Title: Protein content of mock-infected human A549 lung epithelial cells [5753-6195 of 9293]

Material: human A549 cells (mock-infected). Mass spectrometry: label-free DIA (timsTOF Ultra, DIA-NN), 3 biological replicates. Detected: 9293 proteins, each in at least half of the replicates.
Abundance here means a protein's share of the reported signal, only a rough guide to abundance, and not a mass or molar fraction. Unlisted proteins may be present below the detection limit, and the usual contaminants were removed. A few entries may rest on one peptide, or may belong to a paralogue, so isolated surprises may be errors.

CHTF18 – Chromosome transmission fidelity protein 18 homolog — 14 ppm
NHEJ1 – Non-homologous end-joining factor 1 — 14 ppm
RP9 – Retinitis pigmentosa 9 protein — 14 ppm
AKAP11 – A-kinase anchor protein 11 — 14 ppm
MTO1 – 5-taurinomethyluridine-[tRNA] synthase subunit MTO1, mitochondrial — 14 ppm
ARL6 – ADP-ribosylation factor-like protein 6 — 14 ppm
ERICH5 – Glutamate-rich protein 5 — 14 ppm
ZBED5 – Zinc finger BED domain-containing protein 5 — 14 ppm
RAB33B – Ras-related protein Rab-33B — 14 ppm
HEXIM2 – Protein HEXIM2 — 14 ppm
ZFP36L1 – mRNA decay activator protein ZFP36L1 — 14 ppm
PICK1 – PRKCA-binding protein — 14 ppm
CCN2 – CCN family member 2 — 14 ppm
NOL4L – Nucleolar protein 4-like — 14 ppm
DHX32 – Putative pre-mRNA-splicing factor ATP-dependent RNA helicase DHX32 — 14 ppm
TSTD2 – Thiosulfate sulfurtransferase/rhodanese-like domain-containing protein 2 — 14 ppm
NCOA3 – Nuclear receptor coactivator 3 — 14 ppm
AGAP3 – Arf-GAP with GTPase, ANK repeat and PH domain-containing protein 3 — 14 ppm
IBA57 – Iron-sulfur cluster assembly factor IBA57, mitochondrial — 14 ppm
FNIP1 – Folliculin-interacting protein 1 — 14 ppm
ADGRE5 – Adhesion G protein-coupled receptor E5 — 14 ppm
SGCB – Beta-sarcoglycan — 14 ppm
TMEM9B – Transmembrane protein 9B — 14 ppm
ZCCHC9 – Zinc finger CCHC domain-containing protein 9 — 14 ppm
DZIP3 – E3 ubiquitin-protein ligase DZIP3 — 14 ppm
TMEM41A – Transmembrane protein 41A — 14 ppm
ACTR5 – Actin-related protein 5 — 14 ppm
WDFY3 – WD repeat and FYVE domain-containing protein 3 — 14 ppm
SLC2A13 – Proton myo-inositol cotransporter — 14 ppm
PRAG1 – Inactive tyrosine-protein kinase PRAG1 — 14 ppm
TAF8 – Transcription initiation factor TFIID subunit 8 — 14 ppm
BBX – HMG box transcription factor BBX — 14 ppm
MGMT – Methylated-DNA--protein-cysteine methyltransferase — 14 ppm
VCAN – Versican core protein — 14 ppm
TMCC1 – Transmembrane and coiled-coil domains protein 1 — 14 ppm
CDKN2AIP – CDKN2A-interacting protein — 14 ppm
FSAF1 – 40S small subunit processome assembly factor 1 — 14 ppm
RGL2 – Ral guanine nucleotide dissociation stimulator-like 2 — 14 ppm
KBTBD2 – Kelch repeat and BTB domain-containing protein 2 — 14 ppm
ERBB2 – Receptor tyrosine-protein kinase erbB-2 — 14 ppm
RIPK2 – Receptor-interacting serine/threonine-protein kinase 2 — 14 ppm
TMEM59 – Transmembrane protein 59 — 14 ppm
RBM33 – RNA-binding protein 33 — 14 ppm
MRPL34 – Large ribosomal subunit protein bL34m — 14 ppm
EDRF1 – Erythroid differentiation-related factor 1 — 14 ppm
MYO9A – Unconventional myosin-IXa — 14 ppm
TRAF6 – TNF receptor-associated factor 6 — 14 ppm
GPR39 – G-protein coupled receptor 39 — 14 ppm
TAF4 – Transcription initiation factor TFIID subunit 4 — 14 ppm
SHKBP1 – SH3KBP1-binding protein 1 — 14 ppm
PYGO2 – Pygopus homolog 2 — 14 ppm
NCAPG2 – Condensin-2 complex subunit G2 — 14 ppm
FAM241B – Protein FAM241B — 14 ppm
BUD31 – Protein BUD31 homolog — 14 ppm
GABPB1 – GA-binding protein subunit beta-1 — 14 ppm
TDRD3 – Tudor domain-containing protein 3 — 14 ppm
ITGB1BP1 – Integrin beta-1-binding protein 1 — 14 ppm
STARD10 – START domain-containing protein 10 — 14 ppm
IFT22 – Intraflagellar transport protein 22 homolog — 14 ppm
FANCG – Fanconi anemia group G protein — 14 ppm
NDC80 – Kinetochore protein NDC80 homolog — 14 ppm
SCD5 – Stearoyl-CoA desaturase 5 — 14 ppm
PALD1 – Paladin — 14 ppm
CCND1 – G1/S-specific cyclin-D1 — 14 ppm
RERE – Arginine-glutamic acid dipeptide repeats protein — 14 ppm
ZBTB14 – Zinc finger and BTB domain-containing protein 14 — 14 ppm
CNOT4 – CCR4-NOT transcription complex subunit 4 — 14 ppm
POLR3B – DNA-directed RNA polymerase III subunit RPC2 — 14 ppm
GPT2 – Alanine aminotransferase 2 — 14 ppm
RASA2 – Ras GTPase-activating protein 2 — 13 ppm
TEC – Tyrosine-protein kinase Tec — 13 ppm
CEP170B – Centrosomal protein of 170 kDa protein B — 13 ppm
CEP85 – Centrosomal protein of 85 kDa — 13 ppm
CDYL – Chromodomain Y-like protein — 13 ppm
IRF9 – Interferon regulatory factor 9 — 13 ppm
MAP3K7 – Mitogen-activated protein kinase kinase kinase 7 — 13 ppm
NACC2 – Nucleus accumbens-associated protein 2 — 13 ppm
NT5C – 5'(3')-deoxyribonucleotidase, cytosolic type — 13 ppm
CTU2 – Cytoplasmic tRNA 2-thiolation protein 2 — 13 ppm
LCOR – Ligand-dependent corepressor — 13 ppm
FYTTD1 – UAP56-interacting factor — 13 ppm
BLOC1S5 – Biogenesis of lysosome-related organelles complex 1 subunit 5 — 13 ppm
ANLN – Anillin — 13 ppm
SH2B1 – SH2B adapter protein 1 — 13 ppm
PTPN13 – Tyrosine-protein phosphatase non-receptor type 13 — 13 ppm
GALNT4 – Polypeptide N-acetylgalactosaminyltransferase 4 — 13 ppm
TMEM35B – Transmembrane protein 35B — 13 ppm
REL – Proto-oncogene c-Rel — 13 ppm
SCAMP2 – Secretory carrier-associated membrane protein 2 — 13 ppm
USP48 – Ubiquitin carboxyl-terminal hydrolase 48 — 13 ppm
MCUB – Calcium uniporter regulatory subunit MCUb, mitochondrial — 13 ppm
TMEM129 – E3 ubiquitin-protein ligase TM129 — 13 ppm
POGLUT2 – Protein O-glucosyltransferase 2 — 13 ppm
INTS9 – Integrator complex subunit 9 — 13 ppm
UBAC1 – Ubiquitin-associated domain-containing protein 1 — 13 ppm
ELMO1 – Engulfment and cell motility protein 1 — 13 ppm
APLP2 – Amyloid beta precursor like protein 2 — 13 ppm
RINL – Ras and Rab interactor-like protein — 13 ppm
HSPBAP1 – HSPB1-associated protein 1 — 13 ppm
ARL5B – ADP-ribosylation factor-like protein 5B — 13 ppm
PEX1 – Peroxisomal ATPase PEX1 — 13 ppm
SGK2 – Serine/threonine-protein kinase Sgk2 — 13 ppm
HOXC8 – Homeobox protein Hox-C8 — 13 ppm
MDC1 – Mediator of DNA damage checkpoint protein 1 — 13 ppm
TLE3 – Transducin-like enhancer protein 3 — 13 ppm
MICALL1 – MICAL-like protein 1 — 13 ppm
QSOX1 – Sulfhydryl oxidase 1 — 13 ppm
SORT1 – Sortilin — 13 ppm
TRMU – Mitochondrial tRNA-specific 2-thiouridylase 1 — 13 ppm
COL7A1 – Collagen alpha-1(VII) chain — 13 ppm
ZNG1A – Zinc-regulated GTPase metalloprotein activator 1A — 13 ppm
GNB5 – Guanine nucleotide-binding protein subunit beta-5 — 13 ppm
NOVA1 – RNA-binding protein Nova-1 — 13 ppm
NFX1 – Transcriptional repressor NF-X1 — 13 ppm
ST3GAL4 – CMP-N-acetylneuraminate-beta-galactosamide-alpha-2,3-sialyltransferase 4 — 13 ppm
KLHL7 – Kelch-like protein 7 — 13 ppm
RXRB – Retinoic acid receptor RXR-beta — 13 ppm
MSL1 – Male-specific lethal 1 homolog — 13 ppm
KYAT1 – Kynurenine--oxoglutarate transaminase 1 — 13 ppm
MAPK6 – Mitogen-activated protein kinase 6 — 13 ppm
BTBD1 – BTB/POZ domain-containing protein 1 — 13 ppm
NUBP2 – Cytosolic Fe-S cluster assembly factor NUBP2 — 13 ppm
KIFC1 – Kinesin-like protein KIFC1 — 13 ppm
UBAP1 – Ubiquitin-associated protein 1 — 13 ppm
UPRT – Uracil phosphoribosyltransferase homolog — 13 ppm
TRIAP1 – TP53-regulated inhibitor of apoptosis 1 — 13 ppm
NR2C1 – Nuclear receptor subfamily 2 group C member 1 — 13 ppm
PLK1 – Serine/threonine-protein kinase PLK1 — 13 ppm
CABLES1 – CDK5 and ABL1 enzyme substrate 1 — 13 ppm
MZT2A – Mitotic-spindle organizing protein 2A — 13 ppm
PRKD1 – Serine/threonine-protein kinase D1 — 13 ppm
AP1S3 – AP-1 complex subunit sigma-3 — 13 ppm
NUDT18 – 8-oxo-dGDP phosphatase NUDT18 — 13 ppm
FAM111A – Serine protease FAM111A — 13 ppm
TAPBPL – Tapasin-related protein — 13 ppm
UBXN2B – UBX domain-containing protein 2B — 13 ppm
PRKAG2 – 5'-AMP-activated protein kinase subunit gamma-2 — 13 ppm
CPM – Carboxypeptidase M — 13 ppm
YPEL5 – Protein yippee-like 5 — 13 ppm
CD109 – CD109 antigen — 13 ppm
CTDSPL2 – CTD small phosphatase-like protein 2 — 13 ppm
MAPKAPK3 – MAP kinase-activated protein kinase 3 — 13 ppm
CEP131 – Centrosomal protein of 131 kDa — 13 ppm
C4BPA – C4b-binding protein alpha chain — 13 ppm
ZCCHC2 – Zinc finger CCHC domain-containing protein 2 — 13 ppm
ABCD4 – Lysosomal cobalamin transporter ABCD4 — 13 ppm
MED30 – Mediator of RNA polymerase II transcription subunit 30 — 13 ppm
RNASEH2C – Ribonuclease H2 subunit C — 13 ppm
TBC1D25 – TBC1 domain family member 25 — 13 ppm
SYF2 – Pre-mRNA-splicing factor SYF2 — 13 ppm
ACOT8 – Acyl-coenzyme A thioesterase 8 — 13 ppm
PLXNA1 – Plexin-A1 — 13 ppm
AGO1 – Protein argonaute-1 — 13 ppm
DNPH1 – 5-hydroxymethyl-dUMP N-hydrolase — 13 ppm
GPSM1 – G-protein-signaling modulator 1 — 13 ppm
ABI2 – Abl interactor 2 — 13 ppm
STEAP2 – Metalloreductase STEAP2 — 13 ppm
ISG20L2 – Interferon-stimulated 20 kDa exonuclease-like 2 — 13 ppm
RNASET2 – Ribonuclease T2 — 13 ppm
C19orf12 – Protein C19orf12 — 13 ppm
TMEM135 – Transmembrane protein 135 — 13 ppm
REPS2 – RalBP1-associated Eps domain-containing protein 2 — 13 ppm
TRPT1 – tRNA 2'-phosphotransferase 1 — 13 ppm
USP22 – Ubiquitin carboxyl-terminal hydrolase 22 — 13 ppm
LSM14B – Protein LSM14 homolog B — 13 ppm
JADE3 – Protein Jade-3 — 13 ppm
MYH11 – Myosin-11 — 13 ppm
VARS2 – Valine--tRNA ligase, mitochondrial — 13 ppm
RIMOC1 – RAB7A-interacting MON1-CCZ1 complex subunit 1 — 13 ppm
MBD1 – Methyl-CpG-binding domain protein 1 — 13 ppm
SDR39U1 – Epimerase family protein SDR39U1 — 13 ppm
RIN3 – Ras and Rab interactor 3 — 13 ppm
TAB2 – TGF-beta-activated kinase 1 and MAP3K7-binding protein 2 — 13 ppm
ATG2B – Autophagy-related protein 2 homolog B — 13 ppm
CEP89 – Centrosomal protein of 89 kDa — 13 ppm
RTN2 – Reticulon-2 — 13 ppm
UTP23 – rRNA-processing protein UTP23 homolog — 13 ppm
RAB6B – Ras-related protein Rab-6B — 13 ppm
DENND3 – DENN domain-containing protein 3 — 13 ppm
PPP2R2D – Serine/threonine-protein phosphatase 2A 55 kDa regulatory subunit B delta isoform — 13 ppm
RANGRF – Ran guanine nucleotide release factor — 13 ppm
ASAP2 – Arf-GAP with SH3 domain, ANK repeat and PH domain-containing protein 2 — 13 ppm
NARF – Nuclear prelamin A recognition factor — 13 ppm
RIN2 – Ras and Rab interactor 2 — 13 ppm
HELZ – Probable helicase with zinc finger domain — 13 ppm
TNFRSF12A – Tumor necrosis factor receptor superfamily member 12A — 13 ppm
ABHD16A – Phosphatidylserine lipase ABHD16A — 13 ppm
IDUA – Alpha-L-iduronidase — 13 ppm
MTERF1 – Transcription termination factor 1, mitochondrial — 13 ppm
LPAR1 – Lysophosphatidic acid receptor 1 — 13 ppm
GSKIP – GSK3B-interacting protein — 13 ppm
MANBA – Beta-mannosidase — 13 ppm
GALNT11 – Polypeptide N-acetylgalactosaminyltransferase 11 — 13 ppm
SLC17A5 – Sialin — 13 ppm
CUL7 – Cullin-7 — 13 ppm
AGGF1 – Angiogenic factor with G patch and FHA domains 1 — 13 ppm
KMT2B – Histone-lysine N-methyltransferase 2B — 13 ppm
CDC26 – Anaphase-promoting complex subunit CDC26 — 13 ppm
NME6 – Nucleoside diphosphate kinase 6 — 13 ppm
NFRKB – Nuclear factor related to kappa-B-binding protein — 13 ppm
MAP3K21 – Mitogen-activated protein kinase kinase kinase 21 — 13 ppm
SH3BP2 – SH3 domain-binding protein 2 — 13 ppm
DVL3 – Segment polarity protein dishevelled homolog DVL-3 — 13 ppm
SOCS6 – Suppressor of cytokine signaling 6 — 13 ppm
TDG – G/T mismatch-specific thymine DNA glycosylase — 13 ppm
MARK3 – MAP/microtubule affinity-regulating kinase 3 — 13 ppm
SENP8 – Sentrin-specific protease 8 — 13 ppm
NANP – N-acylneuraminate-9-phosphatase — 13 ppm
TFPT – TCF3 fusion partner — 13 ppm
DSTYK – Dual serine/threonine and tyrosine protein kinase — 13 ppm
ST3GAL5 – Lactosylceramide alpha-2,3-sialyltransferase — 13 ppm
TRIM27 – Zinc finger protein RFP — 13 ppm
SMAGP – Small cell adhesion glycoprotein — 13 ppm
TTN – Titin — 13 ppm
CDH17 – Cadherin-17 — 13 ppm
ANKRD16 – Ankyrin repeat domain-containing protein 16 — 13 ppm
UBR2 – E3 ubiquitin-protein ligase UBR2 — 13 ppm
UHRF1 – E3 ubiquitin-protein ligase UHRF1 — 13 ppm
WWC2 – Protein WWC2 — 13 ppm
PTPRG – Receptor-type tyrosine-protein phosphatase gamma — 13 ppm
RCAN3 – Calcipressin-3 — 13 ppm
WAC – WW domain-containing adapter protein with coiled-coil — 13 ppm
CDR2L – Cerebellar degeneration-related protein 2-like — 13 ppm
RABGAP1L – Rab GTPase-activating protein 1-like — 13 ppm
CDC25C – M-phase inducer phosphatase 3 — 13 ppm
DDHD1 – Phospholipase DDHD1 — 13 ppm
TTC17 – Tetratricopeptide repeat protein 17 — 13 ppm
USP19 – Ubiquitin carboxyl-terminal hydrolase 19 — 13 ppm
RASSF3 – Ras association domain-containing protein 3 — 13 ppm
TAF10 – Transcription initiation factor TFIID subunit 10 — 13 ppm
DTNB – Dystrobrevin beta — 13 ppm
CEP112 – Centrosomal protein of 112 kDa — 13 ppm
CNTNAP1 – Contactin-associated protein 1 — 13 ppm
KMT5A – N-lysine methyltransferase KMT5A — 13 ppm
LSR – Lipolysis-stimulated lipoprotein receptor — 13 ppm
PALM – Paralemmin-1 — 13 ppm
AK5 – Adenylate kinase isoenzyme 5 — 13 ppm
CHD9 – Chromodomain-helicase-DNA-binding protein 9 — 13 ppm
HEMK2 – Methyltransferase HEMK2 — 13 ppm
DMAC2L – ATP synthase subunit s, mitochondrial — 13 ppm
CHEK2 – Serine/threonine-protein kinase Chk2 — 13 ppm
SLC12A4 – Solute carrier family 12 member 4 — 13 ppm
DYNLT1 – Dynein light chain Tctex-type 1 — 13 ppm
LAPTM4A – Lysosomal-associated transmembrane protein 4A — 13 ppm
TAF5L – TAF5-like RNA polymerase II p300/CBP-associated factor-associated factor 65 kDa subunit 5L — 13 ppm
WASF1 – Actin-binding protein WASF1 — 13 ppm
JAM3 – Junctional adhesion molecule C — 13 ppm
TRAF3 – TNF receptor-associated factor 3 — 13 ppm
LIX1L – LIX1-like protein — 13 ppm
DESI1 – Desumoylating isopeptidase 1 — 13 ppm
ANKRD50 – Ankyrin repeat domain-containing protein 50 — 13 ppm
ABTB2 – Ankyrin repeat and BTB/POZ domain-containing protein 2 — 13 ppm
PCGF2 – Polycomb group RING finger protein 2 — 13 ppm
HLCS – Biotin--protein ligase — 13 ppm
STK11IP – Serine/threonine-protein kinase 11-interacting protein — 13 ppm
ATP11B – Phospholipid-transporting ATPase IF — 13 ppm
ZDHHC20 – Palmitoyltransferase ZDHHC20 — 13 ppm
RBFOX2 – RNA binding protein fox-1 homolog 2 — 13 ppm
LRRK2 – Leucine-rich repeat serine/threonine-protein kinase 2 — 13 ppm
MEGF9 – Multiple epidermal growth factor-like domains protein 9 — 12 ppm
SETD2 – Histone-lysine N-methyltransferase SETD2 — 12 ppm
SDHAF2 – Succinate dehydrogenase assembly factor 2, mitochondrial — 12 ppm
SENP1 – Sentrin-specific protease 1 — 12 ppm
ELOVL1 – Very long chain fatty acid elongase 1 — 12 ppm
ATP2B4 – Plasma membrane calcium-transporting ATPase 4 — 12 ppm
JOSD2 – Josephin-2 — 12 ppm
TSC22D2 – TSC22 domain family protein 2 — 12 ppm
ZNF668 – Zinc finger protein 668 — 12 ppm
CEP44 – Centrosomal protein of 44 kDa — 12 ppm
CIAO3 – Cytosolic iron-sulfur assembly component 3 — 12 ppm
LCN2 – Neutrophil gelatinase-associated lipocalin — 12 ppm
ZNF384 – Zinc finger protein 384 — 12 ppm
CDH6 – Cadherin-6 — 12 ppm
THEM4 – Acyl-coenzyme A thioesterase THEM4 — 12 ppm
IFT140 – Intraflagellar transport protein 140 homolog — 12 ppm
FBXL20 – F-box/LRR-repeat protein 20 — 12 ppm
CHAC2 – Glutathione-specific gamma-glutamylcyclotransferase 2 — 12 ppm
TM7SF3 – Transmembrane 7 superfamily member 3 — 12 ppm
PUS3 – tRNA pseudouridine(38/39) synthase — 12 ppm
LTBR – Tumor necrosis factor receptor superfamily member 3 — 12 ppm
ABL2 – Tyrosine-protein kinase ABL2 — 12 ppm
TJAP1 – Tight junction-associated protein 1 — 12 ppm
ABHD6 – Monoacylglycerol lipase ABHD6 — 12 ppm
OXR1 – Oxidation resistance protein 1 — 12 ppm
KBTBD4 – Kelch repeat and BTB domain-containing protein 4 — 12 ppm
GCDH – Glutaryl-CoA dehydrogenase, mitochondrial — 12 ppm
HIRA – Protein HIRA — 12 ppm
TBP – TATA-box-binding protein — 12 ppm
CERS6 – Ceramide synthase 6 — 12 ppm
KLHL5 – Kelch-like protein 5 — 12 ppm
BORCS7 – BLOC-1-related complex subunit 7 — 12 ppm
DHX34 – Probable ATP-dependent RNA helicase DHX34 — 12 ppm
TMEM201 – Transmembrane protein 201 — 12 ppm
ACP2 – Lysosomal acid phosphatase — 12 ppm
MYO19 – Unconventional myosin-XIX — 12 ppm
CHST14 – Carbohydrate sulfotransferase 14 — 12 ppm
HOMER1 – Homer protein homolog 1 — 12 ppm
LYRM4 – LYR motif-containing protein 4 — 12 ppm
PCGF6 – Polycomb group RING finger protein 6 — 12 ppm
NOTCH1 – Neurogenic locus notch homolog protein 1 — 12 ppm
FBXO30 – F-box only protein 30 — 12 ppm
RAPGEF1 – Rap guanine nucleotide exchange factor 1 — 12 ppm
ARHGEF17 – Rho guanine nucleotide exchange factor 17 — 12 ppm
GEMIN8 – Gem-associated protein 8 — 12 ppm
SARM1 – NAD(+) hydrolase SARM1 — 12 ppm
TAF1 – Transcription initiation factor TFIID subunit 1 — 12 ppm
IFT57 – Intraflagellar transport protein 57 homolog — 12 ppm
FBXO28 – F-box only protein 28 — 12 ppm
TBPL1 – TATA box-binding protein-like 1 — 12 ppm
POLR3E – DNA-directed RNA polymerase III subunit RPC5 — 12 ppm
PDCL – Phosducin-like protein — 12 ppm
FAM117B – Protein FAM117B — 12 ppm
CTH – Cystathionine gamma-lyase — 12 ppm
AP4S1 – AP-4 complex subunit sigma-1 — 12 ppm
UBXN8 – UBX domain-containing protein 8 — 12 ppm
PLA2G15 – Lysosomal phospholipase A and acyltransferase — 12 ppm
TRAPPC11 – Trafficking protein particle complex subunit 11 — 12 ppm
POLG2 – DNA polymerase subunit gamma-2 — 12 ppm
MARF1 – Meiosis regulator and mRNA stability factor 1 — 12 ppm
OMA1 – Metalloendopeptidase OMA1, mitochondrial — 12 ppm
DENND2B – DENN domain-containing protein 2B — 12 ppm
BLOC1S3 – Biogenesis of lysosome-related organelles complex 1 subunit 3 — 12 ppm
P3H2 – Prolyl 3-hydroxylase 2 — 12 ppm
SHPK – Sedoheptulokinase — 12 ppm
RBSN – Rabenosyn-5 — 12 ppm
TRMT61B – tRNA (adenine(58)-N(1))-methyltransferase, mitochondrial — 12 ppm
DUSP4 – Dual specificity protein phosphatase 4 — 12 ppm
CASP2 – Caspase-2 — 12 ppm
SMYD4 – Protein-lysine N-methyltransferase SMYD4 — 12 ppm
TMEM242 – Transmembrane protein 242 — 12 ppm
LDAF1 – Lipid droplet assembly factor 1 — 12 ppm
ACVR1 – Activin receptor type-1 — 12 ppm
SLC20A1 – Sodium-dependent phosphate transporter 1 — 12 ppm
MPP1 – 55 kDa erythrocyte membrane protein — 12 ppm
CARMIL2 – Capping protein, Arp2/3 and myosin-I linker protein 2 — 12 ppm
MGAT1 – Alpha-1,3-mannosyl-glycoprotein 2-beta-N-acetylglucosaminyltransferase — 12 ppm
EAF2 – ELL-associated factor 2 — 12 ppm
ZMYND11 – Zinc finger MYND domain-containing protein 11 — 12 ppm
SYPL1 – Synaptophysin-like protein 1 — 12 ppm
MAST4 – Microtubule-associated serine/threonine-protein kinase 4 — 12 ppm
GPR108 – Protein GPR108 — 12 ppm
KLF5 – Krueppel-like factor 5 — 12 ppm
TEFM – Transcription elongation factor, mitochondrial — 12 ppm
DYNC2I2 – Cytoplasmic dynein 2 intermediate chain 2 — 12 ppm
PLPP1 – Phospholipid phosphatase 1 — 12 ppm
POGLUT1 – Protein O-glucosyltransferase 1 — 12 ppm
PPP1R37 – Protein phosphatase 1 regulatory subunit 37 — 12 ppm
TDRP – Testis development-related protein — 12 ppm
DSN1 – Kinetochore-associated protein DSN1 homolog — 12 ppm
B4GALT4 – Beta-1,4-galactosyltransferase 4 — 12 ppm
MROH1 – Maestro heat-like repeat-containing protein family member 1 — 12 ppm
ZNF148 – Zinc finger protein 148 — 12 ppm
SH3RF1 – E3 ubiquitin-protein ligase SH3RF1 — 12 ppm
FXYD2 – Sodium/potassium-transporting ATPase subunit gamma — 12 ppm
GLIPR2 – Golgi-associated plant pathogenesis-related protein 1 — 12 ppm
WWP2 – NEDD4-like E3 ubiquitin-protein ligase WWP2 — 12 ppm
COMTD1 – Catechol O-methyltransferase domain-containing protein 1 — 12 ppm
KIAA0319L – Dyslexia-associated protein KIAA0319-like protein — 12 ppm
HAUS1 – HAUS augmin-like complex subunit 1 — 12 ppm
RBM15B – Putative RNA-binding protein 15B — 12 ppm
IFT172 – Intraflagellar transport protein 172 homolog — 12 ppm
STK25 – Serine/threonine-protein kinase 25 — 12 ppm
OXNAD1 – Oxidoreductase NAD-binding domain-containing protein 1 — 12 ppm
CPNE7 – Copine-7 — 12 ppm
NAA20 – N-alpha-acetyltransferase 20 — 12 ppm
SREBF1 – Sterol regulatory element-binding protein 1 — 12 ppm
CHKA – Choline kinase alpha — 12 ppm
MTMR12 – Myotubularin-related protein 12 — 12 ppm
HDAC4 – Histone deacetylase 4 — 12 ppm
SLC16A2 – Monocarboxylate transporter 8 — 12 ppm
NEBL – Nebulette — 12 ppm
ZNF687 – Zinc finger protein 687 — 12 ppm
SLC35E1 – Solute carrier family 35 member E1 — 12 ppm
CENPC – Centromere protein C — 12 ppm
ELP6 – Elongator complex protein 6 — 12 ppm
EPM2AIP1 – EPM2A-interacting protein 1 — 12 ppm
SMG7 – Nonsense-mediated mRNA decay factor SMG7 — 12 ppm
DOCK2 – Dedicator of cytokinesis protein 2 — 12 ppm
COL4A2 – Collagen alpha-2(IV) chain — 12 ppm
DNTTIP1 – Deoxynucleotidyltransferase terminal-interacting protein 1 — 12 ppm
C3orf33 – Protein C3orf33 — 12 ppm
FAAP100 – Fanconi anemia core complex-associated protein 100 — 12 ppm
ATL1 – Atlastin-1 — 12 ppm
OFD1 – Centriole and centriolar satellite protein OFD1 — 12 ppm
PCED1B – PC-esterase domain-containing protein 1B — 12 ppm
NEXN – Nexilin — 12 ppm
GNB1L – Guanine nucleotide-binding protein subunit beta-like protein 1 — 12 ppm
CUEDC1 – CUE domain-containing protein 1 — 12 ppm
ZFAND1 – AN1-type zinc finger protein 1 — 12 ppm
TFEB – Transcription factor EB — 12 ppm
SOS2 – Son of sevenless homolog 2 — 12 ppm
DENND4A – C-myc promoter-binding protein — 12 ppm
PEX16 – Peroxisomal membrane protein PEX16 — 12 ppm
NFATC3 – Nuclear factor of activated T-cells, cytoplasmic 3 — 12 ppm
NUDT8 – Mitochondrial coenzyme A diphosphatase NUDT8 — 12 ppm
ECSIT – Evolutionarily conserved signaling intermediate in Toll pathway, mitochondrial — 12 ppm
MAN2A2 – Alpha-mannosidase 2x — 12 ppm
TBC1D22A – TBC1 domain family member 22A — 12 ppm
GRIP1 – Glutamate receptor-interacting protein 1 — 12 ppm
XPA – DNA repair protein complementing XP-A cells — 12 ppm
MTFR1L – Mitochondrial fission regulator 1-like — 12 ppm
ABCA3 – Phospholipid-transporting ATPase ABCA3 — 12 ppm
RFX1 – MHC class II regulatory factor RFX1 — 12 ppm
TP53BP2 – Apoptosis-stimulating of p53 protein 2 — 12 ppm
PRR15 – Proline-rich protein 15 — 12 ppm
GUF1 – Translation factor GUF1, mitochondrial — 12 ppm
TRAF7 – E3 ubiquitin-protein ligase TRAF7 — 12 ppm
CCNT2 – Cyclin-T2 — 12 ppm
CYTH3 – Cytohesin-3 — 12 ppm
PXDN – Peroxidasin homolog — 12 ppm
FZD2 – Frizzled-2 — 12 ppm
PROS1 – Vitamin K-dependent protein S — 12 ppm
ICA1 – Islet cell autoantigen 1 — 12 ppm
JUN – Transcription factor Jun — 12 ppm
PHF20L1 – PHD finger protein 20-like protein 1 — 12 ppm
PHACTR4 – Phosphatase and actin regulator 4 — 12 ppm
STRIP1 – Striatin-interacting protein 1 — 12 ppm
CENPX – Centromere protein X — 12 ppm
PER2 – Period circadian protein homolog 2 — 12 ppm
GTF3C6 – General transcription factor 3C polypeptide 6 — 12 ppm
SECISBP2 – Selenocysteine insertion sequence-binding protein 2 — 12 ppm
XPO6 – Exportin-6 — 12 ppm
SNIP1 – Smad nuclear-interacting protein 1 — 12 ppm
SNTB1 – Beta-1-syntrophin — 12 ppm
RUSC2 – AP-4 complex accessory subunit RUSC2 — 12 ppm
RHBDD3 – Rhomboid domain-containing protein 3 — 12 ppm
MAP3K2 – Mitogen-activated protein kinase kinase kinase 2 — 12 ppm
TENT4A – Terminal nucleotidyltransferase 4A — 12 ppm
PLEKHA7 – Pleckstrin homology domain-containing family A member 7 — 12 ppm
C19orf47 – Uncharacterized protein C19orf47 — 12 ppm
PCDH9 – Protocadherin-9 — 12 ppm
NDUFAF1 – Complex I intermediate-associated protein 30, mitochondrial — 12 ppm
MAPKAP1 – Target of rapamycin complex 2 subunit MAPKAP1 — 12 ppm
NAB2 – NGFI-A-binding protein 2 — 12 ppm
CLK4 – Dual specificity protein kinase CLK4 — 12 ppm
KANK1 – KN motif and ankyrin repeat domain-containing protein 1 — 12 ppm
FA2H – Fatty acid 2-hydroxylase — 12 ppm
SACS – Sacsin — 12 ppm
TTC38 – Tetratricopeptide repeat protein 38 — 12 ppm
GNG2 – Guanine nucleotide-binding protein G(I)/G(S)/G(O) subunit gamma-2 — 12 ppm
PPP1R11 – E3 ubiquitin-protein ligase PPP1R11 — 12 ppm
CLK3 – Dual specificity protein kinase CLK3 — 12 ppm
DDX60 – Probable ATP-dependent RNA helicase DDX60 — 12 ppm